## Probable 26S proteasome regulatory subunit rpn-6.2 (rpn-6.2), Caenorhabditis elegans

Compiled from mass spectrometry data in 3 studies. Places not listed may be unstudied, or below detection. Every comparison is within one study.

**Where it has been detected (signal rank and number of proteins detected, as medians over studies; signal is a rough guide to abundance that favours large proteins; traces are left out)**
dauer larva	rank 1900 of 3100 (1 study)
larva	rank 2200 of 3300 (1 study)
whole body	rank 3300 of 5300 (1 study)
young adult	rank 3600 of 5400 (1 study)